Cricetulus griseus Gja1 Gap junction protein [Q80Z93]

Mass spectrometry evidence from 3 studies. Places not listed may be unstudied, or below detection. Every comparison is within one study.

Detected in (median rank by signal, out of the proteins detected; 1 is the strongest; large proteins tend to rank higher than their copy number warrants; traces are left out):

- CHO-K1GS cells — #500 of 4700 (1 study)
- CHO-K1 cells — #1400 of 4400 (3 studies, 1300 to 1800)

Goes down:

- stationary phase (168 h) vs exponential growth phase (96 h), in non-antibody-producing CHO-K1GS cells grown in shake-flask culture: 1.9x (n=4)